Sus scrofa MYDGF (Myeloid derived growth factor)

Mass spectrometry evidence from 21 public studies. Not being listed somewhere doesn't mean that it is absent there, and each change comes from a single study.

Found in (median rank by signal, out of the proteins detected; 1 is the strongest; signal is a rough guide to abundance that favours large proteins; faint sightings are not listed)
* pancreas — #590 of 6500 (2 studies, 360 to 830)
* pituitary gland — #670 of 6400 (1 study)
* pancreatic ductal organoids — #910 of 8300 (1 study)
* endometrium — #730 of 5100 (1 study)
* liver — #850 of 3700 (2 studies, 690 to 1000)
* anterior pituitary cells — #1400 of 6400 (1 study)
* lung — #910 of 2800 (2 studies, 330 to 1500)
* lung — #1200 of 4200 (2 studies, 1100 to 1200)
* airway leukocytes — #910 of 2400 (1 study)
* longissimus dorsi muscle — #1400 of 5100 (1 study)
* cerebral cortex — #1500 of 4600 (1 study)
* granulosa cells — #1300 of 3100 (1 study)
* breast — #1100 of 2200 (1 study)
* lung lower lobe — #1600 of 3200 (1 study)
* IPEC-J2 cells (Sus scrofa with Salmonella enterica) — #1300 of 2100 (1 study)
* lung upper lobe — #1600 of 2900 (1 study)
* caudate nucleus — #2100 of 5100 (1 study)
* skeletal muscle — #1800 of 3000 (1 study)
* kidney — #2000 of 3300 (1 study)

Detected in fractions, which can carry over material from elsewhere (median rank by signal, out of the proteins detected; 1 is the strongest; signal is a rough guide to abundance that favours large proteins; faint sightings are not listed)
* liver, microsomes — #280 of 1800 (1 study)

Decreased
* 6 months vs 0 months old, large-body Lijiang pigs, in longissimus dorsi muscle of large-body Lijiang pigs: 1.7-fold (n=3)